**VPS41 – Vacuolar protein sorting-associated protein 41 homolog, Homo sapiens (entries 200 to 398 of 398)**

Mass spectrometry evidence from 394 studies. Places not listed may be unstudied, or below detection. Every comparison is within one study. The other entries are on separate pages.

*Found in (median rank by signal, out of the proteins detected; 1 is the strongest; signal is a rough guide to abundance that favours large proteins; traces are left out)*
- bronchoalveolar lavage fluid — #3200 of 4600 (1 study)
- SK-MEL-147 cells — #4200 of 8000 (1 study)
- brain — #3600 of 5700 (2 studies, 3000 to 4200)
- HaCaT cells — #4400 of 8400 (3 studies, 3800 to 4800)
- pleura — #3500 of 5500 (1 study)
- peripheral blood AML blasts — #3500 of 5500 (1 study)
- NCI-H1975 cells — #4200 of 7900 (1 study)
- gingival fibroblasts (Homo sapiens with Human alphaherpesvirus 1) — #3400 of 5200 (1 study)
- Panc 10.05 cells — #3500 of 5500 (1 study)
- proximal tubular epithelial cells — #3800 of 6400 (1 study)
- right atrium — #3500 of 5200 (1 study)
- OV231 cells — #4100 of 7200 (1 study)
- skin fibroblasts — #4100 of 7300 (2 studies, 3600 to 4700)
- 22Rv1 cells — #4100 of 7000 (2 studies, 3700 to 4400)
- colon — #3600 of 5600 (2 studies, 2700 to 4600)
- cerebral cortex — #3700 of 5600 (3 studies, 2000 to 3900)
- iPSC-derived cardiomyocytes — #5100 of 11000 (1 study)
- peripheral blood leukemia cells — #3700 of 5600 (3 studies, 3400 to 3800)
- liver sinusoidal endothelial cells — #4000 of 6800 (1 study)
- iPSC-derived retinal pigment epithelium — #4300 of 7600 (1 study)
- MM.1S cells — #4100 of 6800 (5 studies, 3000 to 4500)
- Mono-Mac-6 cells — #3800 of 6000 (1 study)
- A673 cells — #3900 of 6300 (1 study)
- cortical organoids — #3800 of 6100 (1 study)
- medulloblastoma tumor — #4500 of 8300 (1 study)
- HT-1080 cells — #4600 of 8500 (2 studies, 4400 to 4700)
- MCF7 cells — #4200 of 7000 (10 studies, middle half 3700 to 4500)
- MCF10A cells — #4100 of 6800 (4 studies, 2300 to 5800)
- HCT116 cells — #4100 of 6700 (9 studies, middle half 3900 to 4300)
- HFF-1 cells (Homo sapiens with Human betaherpesvirus 5) — #3500 of 5100 (1 study)
- COR-L24 cells — #4600 of 8500 (1 study)
- Calu-3 cells (Homo sapiens with Severe acute respiratory syndrome coronavirus 2) — #4300 of 7400 (1 study)
- esophagus — #3900 of 6000 (1 study)
- LS180 cells — #5200 of 11000 (1 study)
- HaCaT cells (Homo sapiens with Human alphaherpesvirus 1) — #3800 of 5800 (1 study)
- A549-hACE2 cells — #4100 of 6700 (1 study)
- PEO1 cells — #4000 of 6300 (1 study)
- A549 cells — #4400 of 7500 (12 studies, middle half 3900 to 5000)
- EA.hy926 cells — #4500 of 7900 (2 studies, 4400 to 4500)
- OVCAR-3 cells — #4700 of 8700 (2 studies, 4200 to 5300)
- BJ-5ta cells — #4100 of 6400 (1 study)
- HEK293 cells — #4300 of 7200 (11 studies, middle half 3800 to 4500)
- A549-hACE2 cells (Homo sapiens with Severe acute respiratory syndrome coronavirus 2) — #4200 of 6700 (1 study)
- induced pluripotent stem cells — #4600 of 7900 (8 studies, middle half 3900 to 5000)
- ML-2 cells — #3900 of 5800 (1 study)
- NCI-H2030 cells — #4600 of 7900 (1 study)
- KYSE-270 cells — #4700 of 8300 (1 study)
- AsPC-1 cells — #4200 of 6700 (1 study)
- HT-29 cells — #5000 of 9100 (3 studies, 2900 to 5300)
- colorectal cancer organoids — #4200 of 6400 (1 study)
- DLD-1 cells — #4900 of 8900 (3 studies, 3700 to 6000)
- KBM-7 cells — #4500 of 7500 (1 study)
- WM239A cells — #4400 of 7200 (1 study)
- induced hepatocytes — #4000 of 5900 (1 study)
- MV4-11 cells — #4700 of 8100 (2 studies, 4400 to 5000)
- CD8+ CAR-T cells — #4200 of 6400 (1 study)
- colorectal tumor — #5200 of 10000 (1 study)
- embryoid bodies — #4500 of 7200 (1 study)
- SK-MEL-2 cells — #4700 of 8000 (1 study)
- Jurkat cells — #4600 of 7500 (7 studies, 3500 to 5600)
- HCCLM3 cells — #4100 of 5800 (1 study)
- synovial fibroblasts — #4100 of 6000 (1 study)
- Caco-2 cells — #4100 of 6000 (2 studies, 3500 to 4700)
- A549 cells (Homo sapiens with Simian adenovirus Y25 with Severe acute respiratory syndrome coronavirus 2) — #4300 of 6400 (1 study)
- A2780 cells — #4700 of 7600 (2 studies, 4600 to 4700)
- breast tumor — #4400 of 6700 (1 study)
- liver spheroids — #4100 of 5900 (1 study)
- MM6 cells — #4100 of 5900 (1 study)
- MCF7 and T47D cells — #4600 of 7400 (1 study)
- medulloblastoma — #4700 of 7700 (2 studies, 4400 to 5000)
- LNCaP cells — #4700 of 7600 (2 studies, 3900 to 5500)
- liver — #4400 of 6500 (2 studies, 3500 to 5300)
- Hep3B2.1-7 cells — #4400 of 6600 (1 study)
- HEK293T cells — #5000 of 8100 (9 studies, middle half 4300 to 5100)
- cultured cancer cells — #5000 of 8300 (1 study)
- iPSC-derived neuronal cells — #4900 of 7600 (1 study)
- HMy2.C1R cells — #4900 of 7700 (1 study)
- SEM cells — #5100 of 8100 (1 study)
- cholangiocytes — #4900 of 7500 (1 study)
- RKO cells — #4600 of 6700 (2 studies, 4100 to 5100)
- H1299 cells — #4900 of 7500 (2 studies, 4800 to 5000)
- HAP1 cells — #4900 of 7600 (5 studies, 3300 to 5500)
- mammary xenograft tumor (Homo sapiens with Mus musculus) — #5200 of 8300 (1 study)
- SW1990 cells — #4800 of 7000 (1 study)
- iPSC-derived cardiac cells — #4700 of 6800 (1 study)
- BT-20 cells — #5200 of 8100 (1 study)
- N/TERT-1 keratinocytes — #4800 of 6900 (1 study)
- SW620 cells — #4900 of 7200 (2 studies, 4500 to 5300)
- articular chondrocytes — #4900 of 7200 (1 study)
- prostate cancer cells — #5700 of 9600 (1 study)
- Flp-In 293 cells — #5100 of 7700 (1 study)
- leukemic stem/progenitor cells — #5300 of 7800 (1 study)
- HMC3 cells — #5400 of 8200 (1 study)
- RC-K8 cells — #5300 of 7800 (1 study)
- SU.86.86 cells — #5400 of 7900 (1 study)
- mobilized peripheral blood CD34+ cells — #5600 of 8300 (1 study)
- HepG2 cells — #5600 of 8100 (2 studies, 5200 to 5900)
- PSN1 cells — #6000 of 8900 (1 study)

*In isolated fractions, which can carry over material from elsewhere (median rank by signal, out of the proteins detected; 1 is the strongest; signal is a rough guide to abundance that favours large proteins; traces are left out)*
- fibroblasts, organelles (Homo sapiens with Murine respirovirus) — #610 of 6700 (1 study)
- fibroblasts, organelles — #640 of 6700 (1 study)
- K562 cells, lysosomal insoluble fraction — #520 of 3600 (1 study)
- K562 cells, lysosomes — #660 of 3700 (1 study)
- A549 cells, late endosomes (Homo sapiens with Influenza A virus) — #1000 of 7200 (1 study)
- IMR-90 cells, insoluble fraction — #2000 of 7300 (1 study)
- A549 cells, early endosomes (Homo sapiens with Influenza A virus) — #2000 of 7400 (1 study)

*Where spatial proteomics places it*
- nucleosol (UniProt gives endosome membrane and late endosome membrane) — HCC827 cells, NCI-H322 cells
- lysosome — HEK293 cells, iNeurons
- endoplasmic reticulum (UniProt gives endosome membrane and late endosome membrane) — A549 cells

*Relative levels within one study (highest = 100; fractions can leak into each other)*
- SK-BR-3 cells 100, HCC1187 cells 81, HCC70 cells 79, LCC2 cells 62, down to MCF7 cells 53
- T47D cells 100, MDA-MB-157 cells 72, HCC1419 cells 63, CAL-51 cells 50, down to HCC38 cells 31
- Kupffer cells 100, hepatic stellate cells 43, liver sinusoidal endothelial cells 13, hepatocytes 2
- foreskin fibroblasts 100, embryoid bodies 81, embryonic stem cells 52
- G-361 cells 100, SK-MEL-3 cells 69, SK-MEL-1 cells 50, RPMI-7951 cells 46, down to SH-4 cells 31
- TALL-104 cells 100, Kasumi-10 cells 70, ALL-PO cells 69, COG-LL-402h cells 64, down to NALL-1 cells 26
- TT cells 100, COR-L24 cells 82, KYSE-270 cells 65, SU.86.86 cells 36
- SK-N-AS cells 100, Jurkat cells 46, CAL-33 cells 45, HEK293T cells 41
- LPS141 cells 100, NCI-H1975 cells 91, SK-MEL-147 cells 88, K562 cells 87, down to BLM cells 33
- PANC-1 cells 100, Panc 10.05 cells 42, AsPC-1 cells 33, SW1990 cells 21, down to MIA PaCa-2 cells 3
- GAMG cells 100, A549 cells 70, U2OS cells 51, HEK293 cells 43, down to HepG2 cells 9

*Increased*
- 6 Gy irradiation (48 h) vs untreated, in PBRM1 knockout cells, in human 1BR3-hTERT immortalized fibroblasts: 1.4-fold (n=2)
- hESC-macrophage engraftment vs no macrophages, day 3, in engineered cardiac microtissues from human embryonic stem cell-derived cardiomyocytes and fibroblasts: 1.5-fold (n=7)
- 1% O2 vs 20% O2 for 7 days, in primary human coronary artery endothelial cells cultured for 7 days: 1.5-fold (n=5)
- cortical organoids (IDMA medium) vs undifferentiated iPSCs, in 10-week cortical organoids differentiated from human induced pluripotent stem cells vs human induced pluripotent stem cells (UCLiOO017-A-1 line): 1.7-fold (n=3)
- cortical organoids (BrainPhys medium) vs undifferentiated iPSCs, in 10-week cortical organoids differentiated from human induced pluripotent stem cells vs human induced pluripotent stem cells (UCLiOO017-A-1 line): 2.6-fold (n=3)
- 30 days of differentiation vs undifferentiated stem cells, in human neocortex-derived neuroepithelial stem cell cultures: 2.3-fold (n=3)
- 60 days of differentiation vs undifferentiated stem cells, in human neocortex-derived neuroepithelial stem cell cultures: 3.5-fold (n=3)
- 90 days of differentiation vs undifferentiated stem cells, in human neocortex-derived neuroepithelial stem cell cultures: 3.6-fold (n=3)
- 120 days of differentiation vs undifferentiated stem cells, in human neocortex-derived neuroepithelial stem cell cultures: 2.2-fold (n=2)
- embryoid body differentiation vs undifferentiated stem cells, in embryoid bodies differentiated from human HS980 embryonic stem cells vs human HS980 embryonic stem cells: 1.5-fold (n=3)
- gefitinib-resistant HCC827/GR vs parental HCC827, in human HCC827 lung adenocarcinoma cells: 2.6-fold (n=3)
- TGFB1 (10 ng/mL, 48 h) vs untreated, in human HCCLM3 hepatocellular carcinoma cells: 1.6-fold (n=3)
- Ngn2-induced neurons (18 days) vs hiPSCs, in human hiPSC-derived Ngn2-induced neurons vs human hiPSCs: 4.4-fold (n=2)
- day 10 vs day 0 of neuronal differentiation, in H9 human embryonic stem cells differentiating into induced neurons by NGN2 induction: 1.4-fold (n=2)
- day 12 vs day 0 of neuronal differentiation, in H9 human embryonic stem cells differentiating into induced neurons by NGN2 induction: 1.5-fold (n=2)
- day 7 of neuronal induction vs undifferentiated iPSCs, in human iPSC-derived cells carrying doxycycline-inducible NGN2, cultured feeder-free: 2.1-fold (n=3)
- day 14 of neuronal induction vs undifferentiated iPSCs, in human iPSC-derived cells carrying doxycycline-inducible NGN2, cultured feeder-free: 2.4-fold (n=3)
- day 7 of neuronal differentiation vs undifferentiated iPSCs, in human KOLF2.1J iPSCs differentiated into neurons in culture: 1.7-fold (n=5)
- day 10 of neuronal differentiation vs undifferentiated iPSCs, in human KOLF2.1J iPSCs differentiated into neurons in culture: 1.7-fold (n=5)
- day 14 of neuronal differentiation vs undifferentiated iPSCs, in human KOLF2.1J iPSCs differentiated into neurons in culture: 1.7-fold (n=5)
- day 21 of neuronal differentiation vs undifferentiated iPSCs, in human KOLF2.1J iPSCs differentiated into neurons in culture: 1.8-fold (n=5)
- day 5 vs day 0 of doxycycline-induced NGN3 differentiation, in human NGN3-inducible iPSC-derived neurons (NGN3m line) differentiated in culture: 1.9-fold (n=3)
- PMA vs untreated, in SNORD127-inactivated cells, in human K562 cells with SNORD127 gene inactivated: 2.1-fold (n=3)
- PMA vs untreated, in SNORD98-inactivated cells, in human K562 cells with SNORD98 gene inactivated: 2-fold (n=4)
- PMA vs untreated, in SNORD91A-inactivated cells, in human K562 cells with SNORD91A gene inactivated: 1.8-fold (n=4)
- differentiation day 4 (96 h) vs proliferating myoblasts (day -1), in immortalized human KM155C25 skeletal muscle satellite cells: 1.3-fold (n=3)
- 10 nM R1881 vs ethanol vehicle, in human LNCaP cells grown in charcoal-stripped serum medium: 1.6-fold (n=3)
- day 15 of differentiation vs day 0, wild type, in human LUHMES cells differentiated towards neurons in culture: 2.8-fold (n=3)
- TGF-β1 (10 days) vs untreated, in human MCF10A cells: 1.7-fold (n=2)
- palbociclib (7 days) vs DMSO, in serum-containing medium, in human MDA-MB-231 breast cancer cells: 2.1-fold (n=2)
- palbociclib (7 days) vs DMSO, serum-free medium for the last 24 h, in human MDA-MB-231 breast cancer cells: 2-fold (n=3)
- day 10 vs day 1 of differentiation, without IGF1, in primary human myotubes differentiated in culture from skeletal muscle myoblasts in serum-free medium: 1.8-fold (n=4)
- day 59 duct-like organoids vs day 13 pancreatic progenitors, in pancreatic cells differentiated in vitro from human embryonic stem cell line HUES8: 1.3-fold (n=3)
- PC3 prostate cancer cells vs benign RWPE-1 cells, both in MEM, in human PC3 prostate cancer cells vs human RWPE-1 benign prostate epithelial cells: 2.3-fold (n=3)
- day 3 vs day 0 of neuronal induction, 2D culture, in human ReNcell neural stem cells differentiated into neurons: 1.5-fold (n=2)
- day 8 vs day 0 of neuronal induction, 2D culture, in human ReNcell neural stem cells differentiated into neurons: 1.4-fold (n=2)
- day 18 vs day 0 of neuronal induction, 2D culture, in human ReNcell neural stem cells differentiated into neurons: 1.4-fold (n=2)
- day 18 vs day 0 of neuronal induction, 3D culture, in human ReNcell neural stem cells differentiated into neurons: 1.4-fold (n=2)
- palbociclib alone (enlarged) vs palbociclib plus Torin1 for 6 days, in human RPE1 cells arrested in G1 with palbociclib: 1.4-fold (n=3)
- differentiation for 10 days vs undifferentiated, wild type, in human SH-SY5Y neuroblastoma cells: 1.7-fold (n=3)
- abrocitinib 4 weeks vs before treatment, lesional skin, in skin tape strips from adults with moderate-to-severe atopic dermatitis, abrocitinib arm: 1.9-fold (n=11)
- EPEC-1 TirAA infection (2 h) vs uninfected, in human SNU-C5 colorectal cancer cells: 2.3-fold (n=2)
- SW620 vs SW480 cells, in human SW620 colorectal adenocarcinoma cells vs human SW480 colorectal adenocarcinoma cells: 1.4-fold (n=3)
- PMA-differentiated M0 macrophages vs undifferentiated THP-1 monocytes, in PMA-differentiated human THP-1 macrophages vs human THP-1 cells: 2.3-fold (n=3)
- prostratin vs untreated, in human U1 promonocytic cells latently infected with HIV-1: 1.4-fold (n=3)
- DON plus prostratin vs untreated, in human U1 promonocytic cells latently infected with HIV-1: 1.4-fold (n=3)
- aging vs control, in human WI-38 fibroblast cells: 1.4-fold

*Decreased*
- BRAF-inhibitor-resistant A375R vs parental A375, both DMSO-treated, in BRAF-inhibitor-resistant human A375R melanoma cells selected with PLX4032 vs human A375 melanoma cells: 2-fold (n=4)
- EBV infection (2 days) vs uninfected, in primary B cells isolated from human peripheral blood and cultured: 1.4-fold (n=3)
- EBV infection (4 days) vs uninfected, in primary B cells isolated from human peripheral blood and cultured: 1.9-fold (n=3)
- EBV infection (7 days) vs uninfected, in primary B cells isolated from human peripheral blood and cultured: 1.8-fold (n=3)
- EBV infection (14 days) vs uninfected, in primary B cells isolated from human peripheral blood and cultured: 1.6-fold (n=3)
- EBV infection (28 days) vs uninfected, in primary B cells isolated from human peripheral blood and cultured: 1.7-fold (n=3)
- development group (neonates and infants) vs children and adults, in brain microvessels isolated from post-mortem human cortex: 2.5-fold (n=10)
- HSV-1 infection 36 h vs 0 h, in human gingival fibroblasts cultured in vitro: 1.6-fold (n=3)
- NDUFS2 knockout vs wild type, in human HEK293T cells: 1.7-fold (n=3)
- iPSC 201B7 vs parental dermal fibroblasts, in human induced pluripotent stem cells 201B7 vs human dermal fibroblasts HDF1388 in culture: 2.3-fold (n=3)
- day 7 of differentiation vs day 0 iPSCs, in human Ff-I01 iPSCs differentiated into hepatocyte-like cells in 2D culture: 1.4-fold (n=3)
- chronic BRAF-inhibitor resistant vs parental, both DMSO-treated, in human K029A melanoma cells: 1.6-fold (n=3)
- ATP6V1E1 knockdown vs non-targeting control, in lysosomes isolated by Lyso-IP from human K562 CRISPRi cells (total lysosomal extract): 1.6-fold (n=3)
- tamoxifen-resistant (TAMR) vs parental, both serum-starved and unstimulated, in human MCF7 breast cancer cells: 1.6-fold (n=3)
- tamoxifen-resistant (TAMR) cells with 4-hydroxytamoxifen vs parental cells in normal medium, in human MCF7 breast cancer cells: 1.5-fold (n=3)
- IGF1 supplementation vs none, day 3 of differentiation, in primary human myotubes differentiated in culture from skeletal muscle myoblasts in serum-free medium: 1.9-fold (n=4)
- IGF1 supplementation vs none, day 8 of differentiation, in primary human myotubes differentiated in culture from skeletal muscle myoblasts in serum-free medium: 1.6-fold (n=4)
- IGF1 supplementation vs none, day 10 of differentiation, in primary human myotubes differentiated in culture from skeletal muscle myoblasts in serum-free medium: 2.4-fold (n=4)
- day 10 vs day 1 of differentiation, with IGF1, in primary human myotubes differentiated in culture from skeletal muscle myoblasts in serum-free medium: 1.6-fold (n=4)
- long-term zinc treatment vs untreated, in human PC-3 prostate cancer cells: 2.2-fold (n=3)
- doxycycline-induced EWSR1-FLI1 knockdown vs untreated, in human RD-ES Ewing sarcoma cells with doxycycline-inducible EWSR1-FLI1 shRNA: 1.6-fold (n=3)
- reconditioning with whole blood vs decellularized, in tissue-engineered human veins: 1.3-fold (n=15)

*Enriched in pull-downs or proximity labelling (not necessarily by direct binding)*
- TurboID-TMEM192 vs cytosolic TurboID-NES, both after starvation and replenishment, in streptavidin pull-downs of biotinylated proteins from human Flp-In T-REx 293 cells expressing TurboID fusions: quantified only in TMEM192 replenished (n=3)
- TwinStrep-AMPK alpha1 pull-down vs vector control pull-down, in Strep affinity pull-downs from human HEK293T cells: 21-fold (n=3)
- lysosomal APEX2 (LAMP1) vs cytosolic APEX2 (NES), in streptavidin pull-downs of APEX2-biotinylated proteins from human HEK293T cells: 11-fold (n=3)
- late endosome/lysosome APEX2 (LAMTOR1) vs cytosolic APEX2 (NES), in streptavidin pull-downs of APEX2-biotinylated proteins from human HEK293T cells: 6.5-fold (n=3)
- BirA-KINDLIN3 vs wild type, both with biotin, in streptavidin pull-downs from human NB4 promyelocytic leukemia cells differentiated with ATRA for 7 days: quantified only in BirA-KINDLIN3 + biotin (n=3)

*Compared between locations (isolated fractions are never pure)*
- late vs early endosomes, infected without amphotericin B, in Homo sapiens A549 cells: 2.6-fold higher (n=3)
- nucleus vs cytosol, resting cells, in Homo sapiens CD4+ T cells: 3-fold lower (n=3)
- membrane/organelle fraction vs cytosol, resting cells, in Homo sapiens CD4+ T cells: 1.7-fold lower (n=3)
- fibroblasts vs iPSCs, in Homo sapiens: 1.4-fold higher (n=3)
- foreskin fibroblasts vs HS980 embryonic stem cells, in Homo sapiens: 1.9-fold higher (n=3)
- hepatic stellate cells vs hepatocytes, in Homo sapiens: 18-fold higher (n=3)